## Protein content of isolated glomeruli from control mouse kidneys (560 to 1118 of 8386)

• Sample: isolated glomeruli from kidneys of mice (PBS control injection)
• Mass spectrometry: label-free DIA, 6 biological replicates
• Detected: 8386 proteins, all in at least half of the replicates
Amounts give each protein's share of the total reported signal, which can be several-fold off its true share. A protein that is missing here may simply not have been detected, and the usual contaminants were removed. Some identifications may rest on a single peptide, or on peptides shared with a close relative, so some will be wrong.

Kras [P32883]: 0.03%; Slc26a1 [P58735]: 0.03%; Bckdha [P50136]: 0.03%; Ppp2r1a [Q76MZ3]: 0.03%; Tubb2a [Q7TMM9]: 0.03%; Asl [Q91YI0]: 0.03%; Nptn [P97300]: 0.03%; Lmnb2 [P21619]: 0.03%; Tagln2 [Q9WVA4]: 0.03%; Cubn [Q9JLB4]: 0.03%; Rplp0 [P14869]: 0.03%; Col15a1 [O35206]: 0.03%; Ndufb1 [P0DN34]: 0.03%.
Arpc1a [Q9R0Q6]: 0.03%; Snrpd1 [P62315]: 0.03%; Gm2a [Q60648]: 0.03%; Grpel1 [Q99LP6]: 0.03%; Acaa1a [Q921H8]: 0.029%; Vat1 [Q62465]: 0.029%; Nt5e [Q61503]: 0.029%; Rpl9 [P51410]: 0.029%; Pawr [Q925B0]: 0.029%; Mtch2 [Q791V5]: 0.029%; Eif4a3 [Q91VC3]: 0.029%; Fbl [P35550]: 0.029%; Gnaq [P21279]: 0.029%.
Eef1b [O70251]: 0.029%; Eri1 [Q7TMF2]: 0.029%; Rpl36 [P47964]: 0.029%; Xylb [Q3TNA1]: 0.029%; Myh11 [O08638]: 0.029%; Coa3 [Q9D2R6]: 0.029%; Slc25a13 [Q9QXX4]: 0.029%; Hsdl2 [Q2TPA8]: 0.029%; Dhrs1 [Q99L04]: 0.029%; Cct7 [P80313]: 0.028%; Fahd1 [Q8R0F8]: 0.028%; Prodh [Q9WU79]: 0.028%; Alyref [O08583]: 0.028%.
Abhd14b [Q8VCR7]: 0.028%; Acads [Q07417]: 0.028%; Clic4 [Q9QYB1]: 0.028%; Trap1 [Q9CQN1]: 0.028%; Tardbp [Q921F2]: 0.028%; Cnpy2 [Q9QXT0]: 0.028%; Clta [O08585]: 0.028%; Nhsl2 [B1AXH1]: 0.028%; Mccc2 [Q3ULD5]: 0.028%; Ctnnd1 [P30999]: 0.028%; Rpl28 [P41105]: 0.028%; Hyou1 [Q9JKR6]: 0.028%; Snrpf [P62307]: 0.028%.
Exoc3l2 [D3YUP5]: 0.028%; Snd1 [Q78PY7]: 0.027%; Lrpap1 [P55302]: 0.027%; Septin7 [O55131]: 0.027%; Gstm2 [P15626]: 0.027%; Ppp1r12a [Q9DBR7]: 0.027%; Pura [P42669]: 0.027%; Ces2c [Q91WG0]: 0.027%; Myo6 [Q64331]: 0.027%; Dazap1 [Q9JII5]: 0.027%; Hsp90aa1 [P07901]: 0.027%; Acox3 [Q9EPL9]: 0.027%; Akr1c19 [G3X9Y6]: 0.027%.
Utrn [E9Q6R7]: 0.027%; Arpc2 [Q9CVB6]: 0.027%; Fkbp1a [P26883]: 0.026%; Dhx9 [O70133]: 0.026%; Atp6v1h [Q8BVE3]: 0.026%; Ddx3x [Q62167]: 0.026%; Psma1 [Q9R1P4]: 0.026%; Hsd17b10 [O08756]: 0.026%; Timm8a1 [Q9WVA2]: 0.026%; S100a10 [P08207]: 0.026%; Cotl1 [Q9CQI6]: 0.026%; Dcxr [Q91X52]: 0.026%; Mme [Q61391]: 0.026%.
Actbl2 [Q8BFZ3]: 0.026%; Gcsh [Q91WK5]: 0.026%; Pls3 [Q99K51]: 0.025%; Kank2 [Q8BX02]: 0.025%; Erh [P84089]: 0.025%; Fdx1 [P46656]: 0.025%; Gnb2 [P62880]: 0.025%; Rai14 [Q9EP71]: 0.025%; Ndufb10 [Q9DCS9]: 0.025%; Aco1 [P28271]: 0.025%; Pklr [P53657]: 0.025%; Mthfd1 [Q922D8]: 0.025%; Ddost [O54734]: 0.025%.
Apoo [Q9DCZ4]: 0.025%; Ap1b1 [O35643]: 0.025%; Dnaja3 [Q99M87]: 0.025%; Slc25a11 [Q9CR62]: 0.025%; Dag1 [Q62165]: 0.025%; Tsfm [Q9CZR8]: 0.025%; Rab18 [P35293]: 0.025%; Dstn [Q9R0P5]: 0.025%; Kgd4 [Q9CQX8]: 0.024%; Ndufb8 [Q9D6J5]: 0.024%; Bpnt1 [Q9Z0S1]: 0.024%; Spr [Q64105]: 0.024%; Erp29 [P57759]: 0.024%.
Itgav [P43406]: 0.024%; Dlg1 [Q811D0]: 0.024%; Lama4 [P97927]: 0.024%; Rpl18a [P62717]: 0.024%; Sorbs3 [Q9R1Z8]: 0.024%; Cfl2 [P45591]: 0.024%; Lrpprc [Q6PB66]: 0.024%; Cct4 [P80315]: 0.024%; Abat [P61922]: 0.024%; Rpl23 [P62830]: 0.024%; Ap2a2 [P17427]: 0.024%; Mvp [Q9EQK5]: 0.024%; Padi2 [Q08642]: 0.024%.
Lgals1 [P16045]: 0.024%; Clybl [Q8R4N0]: 0.024%; H2ac21 [Q64522]: 0.024%; Rad23a [P54726]: 0.023%; Ugt1a7 [Q6ZQM8]: 0.023%; Iqgap1 [Q9JKF1]: 0.023%; Grn [P28798]: 0.023%; Cryl1 [Q99KP3]: 0.023%; Pyroxd2 [Q3U4I7]: 0.023%; Dctn3 [Q9Z0Y1]: 0.023%; Plrg1 [Q922V4]: 0.023%; C3 [P01027]: 0.023%; Dync1i2 [O88487]: 0.023%.
Baiap2 [Q8BKX1]: 0.023%; Add1 [Q9QYC0]: 0.023%; Cbr1 [P48758]: 0.023%; Gcdh [Q60759]: 0.023%; Rps17 [P63276]: 0.023%; Sugct [Q7TNE1]: 0.023%; Slc5a2 [Q923I7]: 0.023%; Ptges3 [Q9R0Q7]: 0.023%; Rrbp1 [Q99PL5]: 0.023%; Rhpn1 [Q61085]: 0.022%; Slc25a31 [Q3V132]: 0.022%; Bdh2 [Q8JZV9]: 0.022%; Stxbp3 [Q60770]: 0.022%.
Canx [P35564]: 0.022%; Ahcy [P50247]: 0.022%; Nucb1 [Q02819]: 0.022%; Ctnnb1 [Q02248]: 0.022%; Acox1 [Q9R0H0]: 0.022%; Ndufs2 [Q91WD5]: 0.022%; Cr1l [Q64735]: 0.022%; Nfs1 [Q9Z1J3]: 0.022%; Rps23 [P62267]: 0.022%; Ren1 [P06281]: 0.022%; Actg1 [P63260]: 0.022%; Cpt2 [P52825]: 0.022%; Tomm70 [Q9CZW5]: 0.022%.
Rpn1 [Q91YQ5]: 0.022%; Gnas [Q6R0H7]: 0.022%; Fxyd2 [Q04646]: 0.022%; Rbp4 [Q00724]: 0.022%; Slc2a2 [P14246]: 0.022%; Cst3 [P21460]: 0.022%; Tpd52l2 [Q9CYZ2]: 0.022%; Lad1 [P57016]: 0.022%; Slc12a1 [P55014]: 0.022%; St13 [Q99L47]: 0.022%; Sbf1 [Q6ZPE2]: 0.022%; Cct5 [P80316]: 0.022%; Atp2a3 [Q64518]: 0.022%.
Bgn [P28653]: 0.022%; Lamp2 [P17047]: 0.022%; Slc25a10 [Q9QZD8]: 0.021%; Akr1b1 [P45376]: 0.021%; Jup [Q02257]: 0.021%; C1qbp [O35658]: 0.021%; Tanc2 [A2A690]: 0.021%; Cbr4 [Q91VT4]: 0.021%; Aass [Q99K67]: 0.021%; Uap1l1 [Q3TW96]: 0.021%; C4b [P01029]: 0.021%; Lactb2 [Q99KR3]: 0.021%; Ptgr3 [Q8BGC4]: 0.021%.
Eps15l1 [Q60902]: 0.021%; Esd [Q9R0P3]: 0.021%; Mettl7a2 [Q5I0W6]: 0.021%; Tcp1 [P11983]: 0.021%; Rps21 [Q9CQR2]: 0.021%; Selenbp1 [P17563]: 0.021%; Slc25a1 [Q8JZU2]: 0.021%; Fam162a [Q9D6U8]: 0.021%; Pgrmc2 [Q80UU9]: 0.021%; Ehd4 [Q9EQP2]: 0.021%; Txn [P10639]: 0.021%; Rpl5 [P47962]: 0.02%; Ywhae [P62259]: 0.02%.
Ywhaq [P68254]: 0.02%; Rtcb [Q99LF4]: 0.02%; S100a13 [P97352]: 0.02%; Ly6c1 [P0CW02]: 0.02%; Atp5mk [Q78IK2]: 0.02%; Rbm14 [Q8C2Q3]: 0.02%; Lman1 [Q9D0F3]: 0.02%; Plxnb2 [B2RXS4]: 0.02%; Copa [Q8CIE6]: 0.02%; Ctsz [Q9WUU7]: 0.02%; Vamp1 [Q62442]: 0.02%; Coq9 [Q8K1Z0]: 0.02%; Ppif [Q99KR7]: 0.02%.
Ganab [Q8BHN3]: 0.02%; Mup1 [P11588]: 0.02%; Hk1 [P17710]: 0.02%; Stx7 [O70439]: 0.02%; Glod4 [Q9CPV4]: 0.02%; Atp5if1 [O35143]: 0.02%; Marveld1 [Q7TQJ1]: 0.02%; Gpd1 [P13707]: 0.02%; FAM120A [Q6A0A9]: 0.02%; Rras2 [P62071]: 0.02%; Mccc1 [Q99MR8]: 0.02%; Arhgef17 [Q80U35]: 0.02%; Coro1b [Q9WUM3]: 0.02%.
Nono [Q99K48]: 0.02%; Rpl19 [P84099]: 0.02%; Apoa1 [Q00623]: 0.019%; Timm8b [P62077]: 0.019%; Glyctk [Q8QZY2]: 0.019%; Dbt [P53395]: 0.019%; Plvap [Q91VC4]: 0.019%; Flot1 [O08917]: 0.019%; Cd2ap [Q9JLQ0]: 0.019%; Eif3a [P23116]: 0.019%; Pacsin2 [Q9WVE8]: 0.019%; Qdpr [Q8BVI4]: 0.019%; Ddx39b [Q9Z1N5]: 0.019%.
Arpc1b [Q9WV32]: 0.019%; B2m [P01887]: 0.019%; Acad9 [Q8JZN5]: 0.019%; Rpl3 [P27659]: 0.019%; Gm4952 [Q5FW57]: 0.019%; Echdc3 [Q9D7J9]: 0.019%; Ndufs5 [Q99LY9]: 0.019%; Gng12 [Q9DAS9]: 0.019%; Sf3b2 [Q3UJB0]: 0.019%; Ilk [O55222]: 0.019%; Gpx4 [O70325]: 0.019%; Ctnna1 [P26231]: 0.019%; Gdi2 [Q61598]: 0.019%.
Iscu [Q9D7P6]: 0.018%; Tpm3-rs7 [D3Z2H9]: 0.018%; Krt7 [Q9DCV7]: 0.018%; Dynll2 [Q9D0M5]: 0.018%; Hnrnpul1 [Q8VDM6]: 0.018%; Ywhag [P61982]: 0.018%; Rps26 [P62855]: 0.018%; Acadsb [Q9DBL1]: 0.018%; Clint1 [Q99KN9]: 0.018%; Atp1a3 [Q6PIC6]: 0.018%; Chchd6 [Q91VN4]: 0.018%; Mmut [P16332]: 0.018%; Anxa7 [Q07076]: 0.018%.
Septin11 [Q8C1B7]: 0.018%; Mpst [Q99J99]: 0.018%; Tuba4a [P68368]: 0.018%; Dysf [Q9ESD7]: 0.018%; Cgnl1 [Q6AW69]: 0.018%; Agxt2 [Q3UEG6]: 0.018%; Sec62 [Q8BU14]: 0.018%; Pard6b [Q9JK83]: 0.018%; Hnrnpf [Q9Z2X1]: 0.018%; L2hgdh [Q91YP0]: 0.018%; Rpl38 [Q9JJI8]: 0.018%; Add3 [Q9QYB5]: 0.018%; Dnaja1 [P63037]: 0.018%.
Tfam [P40630]: 0.018%; Numb [Q9QZS3]: 0.018%; Hspa12b [Q9CZJ2]: 0.018%; Atp6v0d1 [P51863]: 0.018%; Arcn1 [Q5XJY5]: 0.018%; Cda [P56389]: 0.018%; Sqor [Q9R112]: 0.018%; Preb [Q9WUQ2]: 0.017%; Sacm1l [Q9EP69]: 0.017%; Smc1a [Q9CU62]: 0.017%; Hnrnpa0 [Q9CX86]: 0.017%; Dctn1 [O08788]: 0.017%; Map4 [P27546]: 0.017%.
Mrpl12 [Q9DB15]: 0.017%; Gstp1 [P19157]: 0.017%; Fga [E9PV24]: 0.017%; Ddx1 [Q91VR5]: 0.017%; Kpnb1 [P70168]: 0.017%; Ssb [P32067]: 0.017%; Pcbd2 [Q9CZL5]: 0.017%; Ap2m1 [P84091]: 0.017%; Man1a1 [P45700]: 0.017%; Macroh2a2 [Q8CCK0]: 0.017%; Smarcc1 [P97496]: 0.017%; Npm1 [Q61937]: 0.017%; Hdgf [P51859]: 0.017%.
Ap2s1 [P62743]: 0.017%; U2af2 [P26369]: 0.017%; Rasip1 [Q3U0S6]: 0.017%; Pdcd6ip [Q9WU78]: 0.017%; Bcl9 [Q9D219]: 0.017%; Ndufc2 [Q9CQ54]: 0.017%; H2-Q2 [Q4KN81]: 0.017%; Wasf2 [Q8BH43]: 0.017%; Mettl26 [Q9DCS2]: 0.017%; 0610012G03Rik [A0A0J9YTR2]: 0.017%; Afg3l2 [Q8JZQ2]: 0.017%; Manf [Q9CXI5]: 0.017%; Hao2 [Q9NYQ2]: 0.017%.
Opa1 [P58281]: 0.017%; Cstb [Q62426]: 0.017%; Vwa8 [Q8CC88]: 0.017%; Pals1 [Q9JLB2]: 0.017%; Aadat [Q9WVM8]: 0.017%; Rcc1 [Q8VE37]: 0.016%; Rpn2 [Q9DBG6]: 0.016%; Ttr [P07309]: 0.016%; Cmpk1 [Q9DBP5]: 0.016%; Rhot1 [Q8BG51]: 0.016%; Lypla1 [P97823]: 0.016%; C9 [P06683]: 0.016%; Pdlim7 [Q3TJD7]: 0.016%.
Anxa1 [P10107]: 0.016%; Idh3b [Q91VA7]: 0.016%; Timm50 [Q9D880]: 0.016%; Phyhip [Q8K0S0]: 0.016%; Csrp1 [P97315]: 0.016%; G3bp1 [P97855]: 0.016%; Abcg2 [Q7TMS5]: 0.016%; Psmc3 [O88685]: 0.016%; Gm4788 [E9Q8B5]: 0.016%; Ces1c [P23953]: 0.016%; Nsfl1c [Q9CZ44]: 0.016%; Acot2 [Q9QYR9]: 0.016%; Hgd [O09173]: 0.016%.
Apoa2 [P09813]: 0.016%; Purb [O35295]: 0.016%; Pafah1b2 [Q61206]: 0.016%; Lyrm4 [Q8K215]: 0.016%; Hdlbp [Q8VDJ3]: 0.016%; Fubp1 [Q91WJ8]: 0.016%; Rab14 [Q91V41]: 0.016%; Rhog [P84096]: 0.016%; Slc34a1 [Q60825]: 0.016%; Tuba8 [Q9JJZ2]: 0.016%; Cspg4 [Q8VHY0]: 0.016%; Eci3 [Q78JN3]: 0.016%; Acin1 [Q9JIX8]: 0.016%.
Hibch [Q8QZS1]: 0.015%; Hspa4 [Q61316]: 0.015%; Rars1 [Q9D0I9]: 0.015%; RTRAF [Q9CQE8]: 0.015%; Numbl [O08919]: 0.015%; Epn3 [Q91W69]: 0.015%; Cyp4a12b [A2A974]: 0.015%; Rbm39 [Q8VH51]: 0.015%; Pdhx [Q8BKZ9]: 0.015%; Lims1 [Q99JW4]: 0.015%; Fus [P56959]: 0.015%; Fxr2 [Q9WVR4]: 0.015%; Lin7a [Q8JZS0]: 0.015%.
Hnrnpd [Q60668]: 0.015%; Slc44a2 [Q8BY89]: 0.015%; Aldh1l1 [Q8R0Y6]: 0.015%; Acot9 [Q9R0X4]: 0.015%; Rps29 [P62274]: 0.015%; Aldh5a1 [Q8BWF0]: 0.015%; Nit2 [Q9JHW2]: 0.015%; Cndp2 [Q9D1A2]: 0.015%; Gcat [O88986]: 0.015%; Coa5 [Q99M07]: 0.015%; Apmap [Q9D7N9]: 0.015%; Epb41l2 [O70318]: 0.015%; Rab1b [Q9D1G1]: 0.015%.
Aif1l [Q9EQX4]: 0.015%; Phldb2 [Q8K1N2]: 0.015%; Gns [Q8BFR4]: 0.015%; Vamp3 [P63024]: 0.015%; Tspan8 [Q8R3G9]: 0.015%; Srrt [Q99MR6]: 0.015%; U2af1 [Q9D883]: 0.015%; Rab1a [P62821]: 0.015%; Tln2 [Q71LX4]: 0.015%; Ckap4 [Q8BMK4]: 0.015%; Dpysl3 [Q62188]: 0.015%; Psme1 [P97371]: 0.015%; Xpnpep1 [Q6P1B1]: 0.015%.
Pkp4 [Q68FH0]: 0.015%; Numa1 [E9Q7G0]: 0.015%; Ruvbl2 [Q9WTM5]: 0.015%; Tjp2 [Q9Z0U1]: 0.015%; Ociad1 [Q9CRD0]: 0.015%; Plpbp [Q9Z2Y8]: 0.015%; Sfxn3 [Q91V61]: 0.015%; Septin9 [Q80UG5]: 0.015%; Esyt1 [Q3U7R1]: 0.015%; Farp1 [F8VPU2]: 0.015%; Rpl21 [O09167]: 0.014%; Lims2 [Q91XD2]: 0.014%; Skp1 [Q9WTX5]: 0.014%.
Cpox [P36552]: 0.014%; Steap3 [Q8CI59]: 0.014%; Fech [P22315]: 0.014%; Ephx2 [P34914]: 0.014%; Mydgf [Q9CPT4]: 0.014%; Slc22a2 [O70577]: 0.014%; Folh1 [O35409]: 0.014%; Crip1 [P63254]: 0.014%; Gfer [P56213]: 0.014%; Palm [Q9Z0P4]: 0.014%; Rps28 [P62858]: 0.014%; Coro2b [Q8BH44]: 0.014%; Adcy6 [Q01341]: 0.014%.
Rps5 [P97461]: 0.014%; Ndufa11 [Q9D8B4]: 0.014%; Aptx [Q7TQC5]: 0.014%, detected in 5 of 6; Tubb4a [Q9D6F9]: 0.014%; Dst [Q91ZU6]: 0.014%; Abcd3 [P55096]: 0.014%; Mbnl1 [Q9JKP5]: 0.014%; Arl8a [Q8VEH3]: 0.014%; H2-L [P01897]: 0.014%; Hnrnpr [Q8VHM5]: 0.014%; Dync1h1 [Q9JHU4]: 0.014%; Txndc17 [Q9CQM5]: 0.014%; Pdlim5 [Q8CI51]: 0.014%.
Qars1 [Q8BML9]: 0.014%; Atp2a1 [Q8R429]: 0.014%; Thnsl2 [Q80W22]: 0.014%; Srsf6 [Q3TWW8]: 0.014%; Rab21 [P35282]: 0.014%; Fkbp2 [P45878]: 0.014%; Myo1e [E9Q634]: 0.014%; Mrps23 [Q8VE22]: 0.014%; Ank3 [G5E8K5]: 0.014%; Cfhr2 [A0A668KLU9]: 0.014%; Ehd2 [Q8BH64]: 0.014%; Echdc2 [Q3TLP5]: 0.014%; Eif4a1 [P60843]: 0.014%.
Erlin2 [Q8BFZ9]: 0.014%; Amt [Q8CFA2]: 0.014%; Mecr [Q9DCS3]: 0.014%; Cyp2j5 [O54749]: 0.014%; Gls [D3Z7P3]: 0.014%; Shank3 [Q4ACU6]: 0.014%; Cyp7b1 [Q60991]: 0.014%; Pgd [Q9DCD0]: 0.014%; Set [Q9EQU5]: 0.014%; Kif5b [Q61768]: 0.014%; H2-Q4 [Q8HWB2]: 0.013%; Mrpl9 [Q99N94]: 0.013%; Sf3a1 [Q8K4Z5]: 0.013%.
Npnt [Q91V88]: 0.013%; Srsf2 [Q62093]: 0.013%; Cbx3 [P23198]: 0.013%; Rps27 [Q6ZWU9]: 0.013%; Cask [O70589]: 0.013%; H2ax [P27661]: 0.013%; Ruvbl1 [P60122]: 0.013%; Erp44 [Q9D1Q6]: 0.013%; C8g [Q8VCG4]: 0.013%; Kank3 [Q9Z1P7]: 0.013%; Cd47 [Q61735]: 0.013%; Firrm [Q3TQQ9]: 0.013%; Puf60 [Q3UEB3]: 0.013%.
Septin2 [P42208]: 0.013%; Arhgef12 [Q8R4H2]: 0.013%; Fth1 [P09528]: 0.013%; Nomo1 [Q6GQT9]: 0.013%; Dmtn [Q9WV69]: 0.013%; Calb1 [P12658]: 0.013%; Hmgcl [P38060]: 0.013%; Pllp [Q9DCU2]: 0.013%; Ptbp3 [Q8BHD7]: 0.013%; Fgg [Q8VCM7]: 0.013%; Atp2b1 [G5E829]: 0.013%; Slc25a12 [Q8BH59]: 0.013%; Tom1l2 [Q5SRX1]: 0.013%.
Mrs2 [Q5NCE8]: 0.013%; Psmb6 [Q60692]: 0.013%; Fermt2 [Q8CIB5]: 0.013%; Csrp2 [P97314]: 0.013%; Fahd2a [Q3TC72]: 0.013%; Rap1b [Q99JI6]: 0.013%; Mrps16 [Q9CPX7]: 0.013%; Cfh [P06909]: 0.013%; Pa2g4 [P50580]: 0.013%; Npr1 [P18293]: 0.013%; Yes1 [Q04736]: 0.013%; Micos13 [Q8R404]: 0.013%; Gldc [Q91W43]: 0.013%.
Ctsl [P06797]: 0.013%; Krt18 [P05784]: 0.013%; Atp6v0a4 [Q920R6]: 0.013%; Sf3a3 [Q9D554]: 0.013%; Metap2 [O08663]: 0.013%; Mcee [Q9D1I5]: 0.013%; Mrps34 [Q9JIK9]: 0.013%; Apoa4 [P06728]: 0.013%; Srsf4 [Q8VE97]: 0.013%; Abcf2 [Q99LE6]: 0.013%; Ggt5 [Q9Z2A9]: 0.013%; Safb [D3YXK2]: 0.013%; Naxe [Q8K4Z3]: 0.013%.
Dhtkd1 [A2ATU0]: 0.013%; Coa7 [Q921H9]: 0.013%; Krt8 [P11679]: 0.012%; Esam [Q925F2]: 0.012%; Serpina1c [Q00896]: 0.012%; Acsm3 [Q3UNX5]: 0.012%; Fdxr [Q61578]: 0.012%; Dtnb [O70585]: 0.012%; Endog [O08600]: 0.012%; Pls1 [Q3V0K9]: 0.012%; Por [P37040]: 0.012%; Fmo2 [Q8K2I3]: 0.012%; Psmc1 [P62192]: 0.012%.
Akr7a2 [Q8CG76]: 0.012%; Fubp3 [Q3TIX6]: 0.012%; Cops3 [O88543]: 0.012%; Gmfb [Q9CQI3]: 0.012%; Rnh1 [Q91VI7]: 0.012%; Ssbp1 [Q9CYR0]: 0.012%; Stip1 [Q60864]: 0.012%; Srrm2 [Q8BTI8]: 0.012%; Gpc4 [P51655]: 0.012%; Atad3a [Q925I1]: 0.012%; Glrx5 [Q80Y14]: 0.012%; Abi1 [Q8CBW3]: 0.012%; Col4a1 [P02463]: 0.012%.
Psmd11 [Q8BG32]: 0.012%; Raly [Q64012]: 0.012%; Sarnp [Q9D1J3]: 0.012%; Nedd4 [P46935]: 0.012%; Neu1 [O35657]: 0.012%; Tpr [F6ZDS4]: 0.012%; Sec24c [G3X972]: 0.012%; Aoc3 [O70423]: 0.012%; Agps [Q8C0I1]: 0.012%; Sult1c2 [Q9D939]: 0.012%; Tmem205 [Q91XE8]: 0.012%; Eva1b [Q8K2Y3]: 0.012%; Gstz1 [Q9WVL0]: 0.012%.
Retn [Q99P87]: 0.012%; Eif4h [Q9WUK2]: 0.012%; Lars2 [Q8VDC0]: 0.012%; Rnase4 [Q9JJH1]: 0.012%; Igfbp4 [P47879]: 0.012%; Mapt [P10637]: 0.012%; Kmo [Q91WN4]: 0.012%; Dmd [P11531]: 0.012%; Dglucy [Q8BH86]: 0.012%; Ssr2 [Q9CPW5]: 0.012%; Pck1 [Q9Z2V4]: 0.012%; Pmpcb [Q9CXT8]: 0.012%; Fnbp1l [Q8K012]: 0.012%.